Title: XP_003642101.3 (vesicular integral-membrane protein VIP36 isoform X2) in Gallus gallus

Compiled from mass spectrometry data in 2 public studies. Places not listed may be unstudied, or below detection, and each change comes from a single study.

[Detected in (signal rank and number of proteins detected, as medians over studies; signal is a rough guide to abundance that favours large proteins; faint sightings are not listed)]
• DF-1 cells [no. 350 of 2800 (1 study)]
• egg tooth [no. 250 of 1400 (1 study)]
• DF-1 cells (Gallus gallus with Infectious bursal disease virus) [no. 450 of 2900 (1 study)]
• upper beak epithelium [no. 380 of 1500 (1 study)]